SH2B adapter protein 2 (Sh2b2) in Mus musculus [Q9JID9]

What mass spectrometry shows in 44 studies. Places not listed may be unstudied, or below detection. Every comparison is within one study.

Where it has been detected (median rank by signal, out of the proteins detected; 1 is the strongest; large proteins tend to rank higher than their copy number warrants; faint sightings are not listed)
- primary neurons	#710 of 9200 (1 study)
- fetal liver HSPCs	#900 of 3800 (1 study)
- blood myeloid cells	#1700 of 6000 (1 study)
- bone marrow inflammatory monocytes	#1800 of 6700 (1 study)
- microglia	#2000 of 6100 (4 studies, 890 to 3500)
- subcutaneous adipose tissue	#2600 of 8700 (1 study)
- visceral adipose tissue	#2800 of 8700 (1 study)
- brown adipose tissue	#2200 of 4700 (7 studies, 1700 to 3300)
- spinal cord macrophages	#3400 of 8400 (1 study)
- immortalized macrophages	#2700 of 4900 (1 study)
- gonadal adipose tissue	#3200 of 6400 (1 study)
- blood progenitor cells	#3800 of 8300 (1 study)
- immortalized bone marrow-derived macrophages	#3400 of 6300 (1 study)
- adipose tissue	#4000 of 6500 (1 study)
- RAW264.7 cells	#3700 of 5700 (2 studies, 3600 to 3800)
- subcutaneous white adipose tissue	#3900 of 6100 (1 study)
- IMG microglial cells	#4500 of 7700 (2 studies, 4000 to 4900)
- BV-2 cells	#4600 of 8100 (1 study)
- epididymal white adipose tissue	#4500 of 6700 (2 studies, 3800 to 5100)
- N9 microglia	#4400 of 6300 (1 study)

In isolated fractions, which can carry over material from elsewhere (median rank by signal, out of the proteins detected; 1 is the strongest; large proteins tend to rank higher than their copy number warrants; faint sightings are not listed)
- cerebral cortex, synaptosomes	#1400 of 8100 (1 study)
- cerebral cortex, cytosol	#1800 of 8200 (1 study)

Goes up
- LPS and IL-4 (24 h) vs naive, in CD19+ B cells sorted from lymph nodes of adult C57BL/6 mice: quantified only in LPS + IL-4 (n=3)
- anti-IgM + anti-CD40 (40 h) vs naive, in B cells purified from lymph nodes of adult C57BL/6 mice: quantified only in IgM + CD40 (n=3)
- LPS (10 ng/ml, 24 h) vs untreated, in bone marrow-derived macrophages differentiated in vitro with M-CSF from C57BL/6J mice: 3.1× (n=4)
- DSS colitis day 10 vs healthy, in decellularized extracellular matrix of colon from mice: 2.7× (n=5)
- LPS (24 h) vs untreated, in MARCKS knockout cells, in immortalized mouse macrophages with CRISPR MARCKS knockout: 3× (n=3)
- LPS (100 ng/ml, 24 h) vs untrained, in macrophages differentiated in culture from mouse Hoxb8 progenitors with M-CSF: 2.3× (n=4)
- E15.5 vs E14, in neocortex lysate of CD-1 mice: 1.5× (n=3)
- Psmb7 knockout vs ROSA control knockout, both stimulated with LPS, in RAW264.7-Dox-Cas9 mouse macrophage cells with Cas9 induced by doxycycline: 1.6× (n=3)
- cold (5 °C) vs thermoneutral (30 °C), 3 weeks, in subcutaneous white adipose tissue of male C57BL/6J mice: 1.6× (n=5)

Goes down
- Myc knockout vs control, in splenic follicular B cells from mice, sorted and activated in culture with anti-IgM and IL-4 for 24 h: 7.2× (n=3)
- TLR9 ligand added vs none, in wild-type B cells stimulated with anti-IgM and anti-CD40, in splenic CD23+ B cells from mice, purified and stimulated in vitro: 1.5× (n=4)
- Compound 27 Elovl1 inhibitor (7 days) vs vehicle, in membrane fraction of bone marrow cells from INR leukemic mice co-cultured with bone marrow endothelial cells: 3.6× (n=3)
- 4 weeks vs 1 week of age, in brain of C57BL/6J mice: 3.9× (n=9)
- high-fat diet vs normal chow diet, in interscapular brown adipose tissue of mice: 1.4× (n=4)
- diet-induced obesity (high-fat diet) vs normal chow control, in brown adipose tissue of adult male C57BL/6J mice: 1.6× (n=6)
- tirapazamine-resistant subline (kept in 5 µM tirapazamine) vs parental line, in mouse MH22a hepatoma cells: 1.7× (n=3)
- CpG vs mock, in MutuDC dendritic cell line from mouse: 5.8× (n=3)
- IFN-γ activation vs resting, in phagosomes isolated from RAW264.7 mouse macrophages: quantified only in resting (n=3)
- LPS vs untreated, in ROSA control knockout cells, in RAW264.7-Dox-Cas9 mouse macrophage cells with Cas9 induced by doxycycline: 2.3× (n=3)

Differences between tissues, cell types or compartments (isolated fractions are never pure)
- pDC vs cDC1, in Mus musculus: 2× higher (n=4)
- pDC vs cDC2, in Mus musculus: 3× higher (n=4)

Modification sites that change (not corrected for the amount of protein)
- S106 phosphorylation (Q9JID9): BCNU and auranofin (2 h) vs untreated, both without insulin, in 3T3-L1 adipocytes differentiated in culture from fibroblasts: 2.3× lower (n=4)
- S106 phosphorylation (Q9JID9): BCNU and auranofin (2 h) vs untreated, both stimulated with insulin, in 3T3-L1 adipocytes differentiated in culture from fibroblasts: 2× lower (n=4)
- S106 phosphorylation (Q9JID9): JAK2 V617F vs wild-type JAK2, both untreated, in mouse Ba/F3 pro-B cells expressing JAK2: 2.2× lower (n=4)
- S130 phosphorylation (Q9JID9): BCNU and auranofin (2 h) vs untreated, both stimulated with insulin, in 3T3-L1 adipocytes differentiated in culture from fibroblasts: 1.9× lower (n=4)
- S581 phosphorylation (Q9JID9): insulin (100 nM, 10 min) vs no insulin, in dexamethasone-treated cells, in mouse 3T3-L1 adipocytes differentiated in culture: 3.6× lower (n=4)
- S581 phosphorylation (Q9JID9): dexamethasone vs untreated, both unstimulated, in mouse 3T3-L1 adipocytes differentiated in culture: 2.5× higher (n=4)
- S584 phosphorylation (Q9JID9): insulin stimulation vs no insulin, both untreated, in 3T3-L1 adipocytes differentiated in culture from fibroblasts: 2.2× lower (n=4)
- S584 phosphorylation (Q9JID9): insulin (100 nM, 10 min) vs no insulin, in control cells, in mouse 3T3-L1 adipocytes differentiated in culture: 4.9× lower (n=6)
- S588 phosphorylation (Q9JID9): HBSS starvation (1 h) vs fed DMEM, in ULK1-re-expressing cells, in ULK1/ULK2 double knockout mouse embryonic fibroblasts: 2.2× higher (n=5)
- Y277 phosphorylation (Q9JID9): insulin (100 nM, 10 min) vs no insulin, in control cells, in mouse 3T3-L1 adipocytes differentiated in culture: quantified only in control insulin (n=6)
- Y277 phosphorylation (Q9JID9): insulin (100 nM, 10 min) vs no insulin, in MPQ-treated cells, in mouse 3T3-L1 adipocytes differentiated in culture: quantified only in MPQ insulin (n=4)